# TG 18:1_18:2_24:5

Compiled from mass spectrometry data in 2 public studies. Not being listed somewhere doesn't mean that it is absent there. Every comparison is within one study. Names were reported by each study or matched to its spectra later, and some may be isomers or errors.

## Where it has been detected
  liver (Mus musculus) | 2 studies
  brown adipose tissue (Mus musculus) | 1 study
  kidney (Mus musculus) | 1 study
  testis (Mus musculus) | 1 study

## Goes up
  LPS (5 h) vs vehicle — liver of pregnant mice at gestational day 17 — 1.6x (n=7)

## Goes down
  Fads2 knockout vs wild type — brown adipose tissue of 8-10 week old male C57BL/6J mice — 1.9x (n=3)